**Homo sapiens Alpha-1-antitrypsin (SERPINA1) (entries 1 to 240 of 480)**

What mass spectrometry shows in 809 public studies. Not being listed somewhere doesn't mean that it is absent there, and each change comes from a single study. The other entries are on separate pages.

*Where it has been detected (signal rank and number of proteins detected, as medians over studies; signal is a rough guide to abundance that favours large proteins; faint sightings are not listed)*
• stool microbiome (microbial community with Homo sapiens)	rank 2 of 720 (1 study)
• lymph node perfusate	rank 3 of 1500 (1 study)
• aortic valve	rank 6 of 3800 (1 study)
• municipal wastewater influent (microbial community with Homo sapiens)	rank 11 of 9000 (1 study)
• follicular fluid	rank 3 of 590 (2 studies)
• bronchoalveolar lavage fluid (Homo sapiens with Severe acute respiratory syndrome coronavirus 2)	rank 4 of 720 (1 study)
• uterine fluid	rank 8 of 2400 (1 study)
• mural thrombus	rank 7 of 1700 (1 study)
• surgical drain fluid	rank 7 of 1700 (1 study)
• cerebrospinal fluid	rank 4 of 680 (34 studies, middle half 4 to 7)
• ovarian tumor	rank 15 of 7300 (3 studies, 14 to 59)
• drain fluid	rank 7 of 1500 (1 study)
• nasal secretions	rank 7 of 1400 (1 study)
• aqueous humor	rank 5 of 700 (7 studies, 2 to 13)
• amniotic fluid cells	rank 8 of 1800 (3 studies, 6 to 1100)
• synovial membrane	rank 17 of 7000 (1 study)
• bronchoalveolar lavage fluid	rank 10 of 1800 (5 studies, 4 to 56)
• pleura	rank 18 of 5500 (1 study)
• sonicate fluid	rank 10 of 1900 (2 studies, 9 to 12)
• lymph node	rank 11 of 2000 (1 study)
• pancreatic tumor	rank 18 of 5100 (4 studies, 5 to 32)
• vitreous humor	rank 6 of 600 (4 studies, 4 to 13)
• infrarenal aorta	rank 13 of 2300 (1 study)
• mitral valve	rank 12 of 1900 (2 studies, 7 to 17)
• thoracic aorta	rank 23 of 6800 (1 study)
• femoral artery	rank 17 of 3600 (1 study)
• synovial fluid	rank 5 of 310 (3 studies, 2 to 11)
• gut microbiome (microbial community with Homo sapiens)	rank 8 of 790 (1 study)
• blood	rank 9 of 950 (3 studies, 7 to 370)
• skull	rank 19 of 4200 (2 studies, 11 to 27)
• intervertebral disc (Homo sapiens with Mycobacterium tuberculosis)	rank 11 of 1400 (1 study)
• liver metastasis	rank 25 of 7000 (1 study)
• exhaled breath condensate	rank 5 of 270 (1 study)
• left atrium	rank 22 of 5300 (1 study)
• wound fluid	rank 9 of 750 (1 study)
• olfactory mucosa	rank 19 of 3300 (1 study)
• skull bone marrow	rank 22 of 4300 (1 study)
• blood serum	rank 6 of 310 (37 studies, middle half 4 to 10)
• vertebra	rank 27 of 5700 (1 study)
• dental calculus (microbial community with Homo sapiens)	rank 4 of 86 (6 studies, 1 to 11)
• pelvis	rank 28 of 5400 (1 study)
• carotid artery	rank 14 of 1200 (2 studies, 8 to 19)
• vertebra bone marrow	rank 29 of 5400 (1 study)
• blood plasma	rank 7 of 310 (81 studies, middle half 5 to 10)
• intervertebral disc	rank 15 of 1400 (1 study)
• metastatic pancreatic ductal adenocarcinoma tumor	rank 34 of 7000 (1 study)
• blood plasma (Homo sapiens with Severe acute respiratory syndrome coronavirus 2)	rank 7 of 290 (1 study)
• colon mucosa	rank 26 of 3700 (4 studies, 24 to 46)
• carotid atherosclerotic plaque	rank 23 of 3000 (2 studies, 13 to 33)
• dermal interstitial fluid	rank 15 of 1300 (1 study)
• visceral adipose tissue	rank 20 of 2300 (3 studies, 8 to 240)
• lymph	rank 7 of 250 (1 study)
• dental pulp	rank 13 of 870 (1 study)
• feces	rank 11 of 610 (1 study)
• peritoneum	rank 8 of 320 (1 study)
• exhaled breath condensate (Homo sapiens with Mycobacterium tuberculosis)	rank 7 of 240 (1 study)
• cerebrospinal fluid (Homo sapiens with Streptococcus pneumoniae)	rank 6 of 160 (1 study)
• seroma fluid	rank 7 of 210 (1 study)
• abdominal aorta	rank 12 of 600 (1 study)
• cord blood plasma	rank 6 of 150 (1 study)
• right atrium	rank 36 of 5200 (2 studies, 24 to 47)
• intestine	rank 23 of 2200 (1 study)
• pelvis bone marrow	rank 37 of 5500 (1 study)
• glioblastoma tumor	rank 29 of 3100 (1 study)
• stool	rank 10 of 370 (1 study)
• anus	rank 27 of 2600 (1 study)
• gingival crevicular fluid (Homo sapiens with microbial community)	rank 27 of 2500 (1 study)
• paraganglioma	rank 33 of 3500 (1 study)
• dental calculus	rank 4 of 38 (4 studies, 1 to 4)
• pancreatic tumor stroma	rank 26 of 1900 (1 study)
• semen	rank 22 of 1300 (2 studies, 20 to 23)
• arterial media	rank 16 of 670 (1 study)
• colon submucosa/wall	rank 34 of 3000 (1 study)
• ovarian carcinoma	rank 42 of 4400 (1 study)
• head and neck squamous cell carcinoma tumor	rank 61 of 9200 (1 study)
• breast	rank 34 of 2600 (5 studies, 17 to 310)
• meninges	rank 36 of 2800 (2 studies)
• subcutaneous adipose tissue	rank 39 of 3100 (4 studies, 19 to 510)
• sputum	rank 22 of 960 (5 studies, 4 to 95)
• lung tumor	rank 49 of 4700 (5 studies, 24 to 110)
• sural nerve	rank 22 of 920 (1 study)
• tear fluid	rank 37 of 2100 (8 studies, middle half 26 to 80)
• tumor interstitial fluid	rank 30 of 1400 (2 studies, 23 to 38)
• thrombus	rank 35 of 1800 (2 studies, 34 to 36)
• thyroid gland	rank 53 of 4000 (3 studies, 18 to 66)
• lung	rank 44 of 2600 (11 studies, middle half 20 to 100)
• NP/inner annulus fibrosus	rank 27 of 990 (1 study)
• urine	rank 24 of 700 (16 studies, middle half 14 to 44)
• seminal plasma	rank 20 of 460 (2 studies, 16 to 24)
• muscle-tendon tissue	rank 52 of 3000 (1 study)
• nucleus pulposus	rank 20 of 450 (2 studies, 13 to 28)
• inner annulus fibrosus	rank 30 of 970 (1 study)
• seminal vesicle	rank 42 of 1800 (1 study)
• vertebral bone marrow	rank 28 of 760 (1 study)
• outer annulus fibrosus	rank 40 of 1500 (1 study)
• kidney tubulointerstitium	rank 85 of 6800 (1 study)
• ileum	rank 64 of 3500 (1 study)
• placenta	rank 43 of 1600 (3 studies, 12 to 68)
• right ventricle myocardium	rank 57 of 2600 (1 study)
• breast milk	rank 24 of 460 (1 study)
• nasal mucosa	rank 55 of 2400 (2 studies, 35 to 75)
• bile	rank 50 of 2000 (2 studies, 6 to 95)
• hepatocyte spheroids	rank 64 of 3200 (3 studies, 60 to 730)
• mammary gland	rank 35 of 950 (1 study)
• cerebral thrombus	rank 27 of 530 (1 study)
• metastatic tumor	rank 54 of 2100 (1 study)
• pancreatic tumor epithelium	rank 68 of 3200 (1 study)
• pancreatic neuroendocrine neoplasm	rank 100 of 7000 (1 study)
• skeletal muscle interstitial fluid	rank 24 of 380 (1 study)
• colorectal tumor	rank 79 of 4000 (5 studies, 36 to 290)
• pancreatic stroma	rank 56 of 2000 (1 study)
• urinary bladder	rank 70 of 3100 (2 studies, 60 to 81)
• articular cartilage	rank 83 of 3800 (2 studies, 34 to 130)
• ovary	rank 82 of 3600 (2 studies, 12 to 150)
• decidua	rank 60 of 1900 (1 study)
• trigeminal ganglion	rank 66 of 2300 (1 study)
• frontal lobe	rank 76 of 3000 (1 study)
• left ventricle myocardium	rank 73 of 2700 (3 studies, 66 to 960)
• heart left ventricle	rank 83 of 3100 (5 studies, 41 to 320)
• colon	rank 79 of 2700 (11 studies, middle half 75 to 120)
• kidney	rank 80 of 2700 (10 studies, middle half 26 to 160)
• adipose tissue mast cells	rank 84 of 3000 (1 study)
• left ventricle	rank 110 of 5000 (5 studies, 55 to 160)
• adrenal gland	rank 130 of 6300 (3 studies, 84 to 160)
• gingiva	rank 63 of 1400 (1 study)
• chorionic villus	rank 44 of 680 (1 study)
• feces (microbial community with Homo sapiens)	rank 25 of 220 (4 studies, 4 to 150)
• right atrial appendage	rank 110 of 3900 (1 study)
• skin mast cells	rank 93 of 2900 (1 study)
• tubulointerstitium	rank 62 of 1300 (1 study)
• lung adenocarcinoma	rank 120 of 4800 (2 studies, 67 to 180)
• oral squamous cell carcinoma tissue	rank 74 of 1700 (1 study)
• kidney perfusate	rank 32 of 310 (1 study)
• thyroid	rank 80 of 1900 (3 studies, 45 to 120)
• platelet-rich fibrin	rank 25 of 180 (1 study)
• vertebral bone	rank 35 of 360 (1 study)
• breast tumor	rank 110 of 3200 (9 studies, middle half 31 to 200)
• coronary artery	rank 57 of 880 (1 study)
• dorsolateral prefrontal cortex	rank 100 of 2800 (1 study)
• glioblastoma	rank 93 of 2300 (3 studies, 48 to 220)
• left atrial appendage	rank 92 of 2200 (1 study)
• vagina (microbial community with Homo sapiens)	rank 45 of 520 (1 study)
• tumor	rank 160 of 6200 (1 study)
• amnion	rank 91 of 2100 (1 study)
• prostate	rank 100 of 2500 (5 studies, 45 to 610)
• anterior lens capsule	rank 150 of 5500 (1 study)
• skin	rank 84 of 1800 (16 studies, middle half 31 to 200)
• dorsal subventricular zone	rank 56 of 770 (1 study)
• cartilage	rank 51 of 620 (1 study)
• spleen	rank 120 of 3200 (1 study)
• medulloblastoma	rank 190 of 7700 (2 studies, 74 to 300)
• fibroblastic foci	rank 98 of 2000 (2 studies, 91 to 110)
• white blood cells	rank 110 of 2100 (2 studies, 60 to 150)
• glomeruli	rank 130 of 3300 (2 studies, 51 to 210)
• tear fluid and conjunctival cells	rank 77 of 1100 (1 study)
• myocardium	rank 120 of 2800 (1 study)
• esophagus	rank 140 of 3400 (5 studies, 79 to 280)
• dentin	rank 26 of 120 (1 study)
• dermis	rank 120 of 2300 (3 studies, 110 to 320)
• exocrine pancreas parenchyma	rank 120 of 2500 (1 study)
• inner limiting membrane	rank 66 of 670 (1 study)
• melanoma	rank 200 of 6100 (2 studies, 130 to 270)
• gingival crevicular fluid	rank 78 of 880 (1 study)
• jejunal mucosa	rank 210 of 6400 (1 study)
• IVF culture medium	rank 25 of 88 (1 study)
• appendix	rank 120 of 2000 (1 study)
• interventricular septum	rank 200 of 5400 (1 study)
• blood neutrophils	rank 160 of 3500 (10 studies, middle half 130 to 190)
• ascending colon	rank 130 of 2300 (1 study)
• adrenal medulla	rank 140 of 2400 (1 study)
• oral squamous cell carcinoma	rank 190 of 4600 (1 study)
• uterosacral ligament	rank 83 of 870 (1 study)
• heart	rank 140 of 2400 (6 studies, 15 to 1000)
• cerebellar cortex	rank 98 of 1100 (2 studies, 85 to 110)
• skeletal muscle	rank 140 of 2100 (17 studies, middle half 100 to 220)
• neutrophils	rank 160 of 2900 (5 studies, 59 to 210)
• honeycomb cyst airway	rank 180 of 3500 (1 study)
• liver	rank 210 of 4700 (21 studies, middle half 120 to 230)
• temporal artery	rank 200 of 4200 (1 study)
• proximal colon	rank 120 of 1600 (1 study)
• occipital artery	rank 200 of 4200 (1 study)
• saliva	rank 72 of 540 (13 studies, middle half 37 to 100)
• red blood cells	rank 69 of 490 (5 studies, 32 to 260)
• liver spheroids	rank 190 of 3700 (2 studies, 120 to 260)
• brain	rank 200 of 3900 (4 studies, 140 to 850)
• distal colon	rank 130 of 1600 (1 study)
• type 2 skeletal muscle fibers	rank 140 of 1900 (1 study)
• epithelium overlying fibroblastic foci	rank 160 of 2500 (1 study)
• bile duct	rank 170 of 2800 (2 studies, 150 to 190)
• peripheral blood mononuclear cells	rank 260 of 6300 (3 studies, 210 to 410)
• low-density neutrophils	rank 190 of 3200 (1 study)
• upper respiratory tract swabs (Homo sapiens with Severe acute respiratory syndrome coronavirus 2)	rank 120 of 1200 (1 study)
• dental plaque (microbial community with Homo sapiens)	rank 170 of 2500 (1 study)
• lateral ganglionic eminence	rank 95 of 770 (1 study)
• primary hepatocytes	rank 240 of 4900 (3 studies, 200 to 290)
• meningioma	rank 110 of 1100 (3 studies, 93 to 150)
• medulloblastoma tumor	rank 320 of 8300 (1 study)
• liver microtissues	rank 130 of 1300 (1 study)
• platelets	rank 200 of 3300 (6 studies, 68 to 1100)
• soleus muscle	rank 250 of 4700 (2 studies, 240 to 250)
• type 1 skeletal muscle fibers	rank 160 of 1900 (1 study)
• cerebellar white matter	rank 110 of 890 (1 study)
• pancreatic islets	rank 250 of 4700 (3 studies, 54 to 930)
• exocrine pancreas	rank 300 of 6700 (1 study)
• glomerulus	rank 140 of 1400 (5 studies, 42 to 310)
• terminal ileum	rank 140 of 1500 (1 study)
• mature scar	rank 140 of 1400 (1 study)
• colon goblet cells	rank 320 of 6800 (1 study)
• frontal cortex	rank 230 of 3300 (5 studies, 100 to 910)
• skeletal muscle fibers	rank 190 of 2200 (7 studies, 79 to 500)
• saliva (microbial community with Homo sapiens)	rank 140 of 1200 (2 studies, 120 to 170)
• rectal cancer	rank 260 of 4000 (1 study)
• Burkitt lymphoma tumor	rank 300 of 4900 (1 study)
• melanoma tumor	rank 230 of 2700 (1 study)
• epiretinal membrane	rank 150 of 1200 (1 study)
• tonsil	rank 270 of 3600 (2 studies, 37 to 500)
• kidney stone	rank 91 of 400 (1 study)
• olfactory bulb	rank 250 of 3000 (2 studies, 230 to 270)
• chorionic villi	rank 160 of 1100 (2 studies, 18 to 290)
• craniopharyngioma	rank 280 of 3600 (1 study)
• peripheral blood AML blasts	rank 350 of 5500 (1 study)
• brainstem	rank 300 of 4000 (1 study)
• medial ganglionic eminence	rank 130 of 760 (1 study)
• breast lobules	rank 140 of 900 (1 study)
• AML blasts	rank 340 of 5000 (1 study)
• sensorimotor cortex	rank 280 of 3200 (1 study)
• buccal epithelial cells	rank 100 of 440 (1 study)
• colorectal adenoma	rank 360 of 5200 (2 studies, 350 to 360)
• salivary gland stones	rank 68 of 190 (2 studies, 23 to 110)
• pancreas	rank 300 of 3600 (6 studies, 230 to 2300)
• ileal surface epithelium	rank 160 of 1100 (1 study)
• gastric tumor stroma	rank 200 of 1500 (1 study)
• lung alveoli	rank 220 of 1700 (1 study)
• middle temporal gyrus	rank 300 of 3200 (1 study)
• jejunum	rank 71 of 160 (1 study)
• alveoli	rank 210 of 1400 (1 study)
• kidney cortex	rank 380 of 4600 (2 studies, 52 to 720)
• peripheral blood leukemia cells	rank 430 of 5600 (3 studies, 260 to 590)
• spinal cord	rank 160 of 820 (1 study)
• cervix	rank 120 of 460 (1 study)